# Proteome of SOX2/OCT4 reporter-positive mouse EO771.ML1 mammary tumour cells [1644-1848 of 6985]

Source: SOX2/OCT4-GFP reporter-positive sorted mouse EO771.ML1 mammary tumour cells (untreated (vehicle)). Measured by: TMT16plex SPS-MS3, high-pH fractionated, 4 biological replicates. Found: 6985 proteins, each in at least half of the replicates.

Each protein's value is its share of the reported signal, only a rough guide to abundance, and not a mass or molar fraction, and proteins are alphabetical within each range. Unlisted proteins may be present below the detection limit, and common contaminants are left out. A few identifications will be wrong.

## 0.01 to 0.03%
- Acaa2
- Actr10
- Adam10
- Adrm1
- Ak4
- Akap8
- Ampd2
- Apbb1ip
- Asap1
- Asl
- Atp11b
- Atp5pd
- Atp6v1e1
- Bag2
- Bbx
- Capns1
- Ccdc22
- Cdc16
- Cdc27
- Cdk4
- Cdk6
- Crk
- Csnk2a1
- Cstf2
- Ctsb
- Cul4a
- Dap3
- Dbt
- Dcaf13
- Dcaf8
- Ddx31
- Dhx8
- Dnajb4
- Dok1
- Dstn
- Dtymk
- Efr3a
- Eif2ak2
- Elavl1
- Elp3
- Emc8
- Eml1
- Eml4
- Eps8l2
- Esd
- Esyt2
- Exoc3
- Fam38a
- Fam50a
- Fastkd5
- Fxr2
- Gga1
- Gja1
- Gmds
- Gnai2
- Gnl1
- Gsr
- Gtf2f1
- H4c1
- Hat1
- Heatr5a
- Hmbs
- Idh3b
- Ifi35
- Igtp
- Ikbip
- Ikbkb
- Impact
- Ints4
- Ints9
- Irgd
- Kcnab2
- Kdm3b
- Khdc4
- Kif20a
- Kif20b
- Kin
- Krr1
- Lactb2
- Larp4b
- Lrrk2
- Luc7l
- Ly75
- Macroh2a1
- Magohb
- Manf
- Mbd3
- Me2
- Mepce
- Mkln1
- Morc2a
- Morc3
- Mpdz
- Mrpl15
- Mrpl3
- Mrps22
- Mrps5
- Mta2
- Mtarc2
- Mydgf
- Myl6
- Nadk2
- Nans
- Napg
- Nav1
- Ncapd3
- Ncoa3
- Ndrg2
- Ndufa4
- Nek7
- Nf1
- Nfkb2
- Nhlrc2
- Nploc4
- Nsd3
- Nsun5
- Nudcd3
- Nup85
- Nup88
- Ogdhl
- P4ha2
- Pacs1
- Paf1
- Pcolce
- Pelo
- Pex5
- Pitpnb
- Pmpcb
- Poldip2
- Polr1e
- Ppil2
- Ppme1
- Prim1
- Prkag1
- Prkar1a
- Pura
- Rad23b
- Rap1b
- Raver1
- Rbm12
- Rfc2
- Rfc3
- Rhot1
- Rnf20
- Rpl14
- Rpl18
- Rpl26
- Rpl37a
- Rsu1
- Sbf1
- Sdf2l1
- Serpinb9
- Serpinb9b
- Sfr1
- Sgta
- Sh3kbp1
- Sin3b
- Sipa1l3
- Skic2
- Slc16a1
- Slc33a1
- Slc7a1
- Slmap
- Smarce1
- Smc5
- Smg6
- Snx1
- Spg7
- Ssbp1
- Steap3
- Stxbp1
- Sun2
- Surf6
- Svil
- Tarbp1
- Tbca
- Tex2
- Timeless
- Tmed9
- Tpd52l2
- Trappc8
- Trim16
- Trmt1
- Trmt10c
- Tsc1
- Ttc13
- Ttc27
- Twf2
- Uba3
- Ube2q1
- Ube2z
- Ubr1
- Ubr7
- Uchl3
- Usp36
- Utp3
- Vasp
- Vcam1
- Vrk1
- Wasf2
- Wbp2
- Wdr46
- Wtap
- Znf598
- Znrd2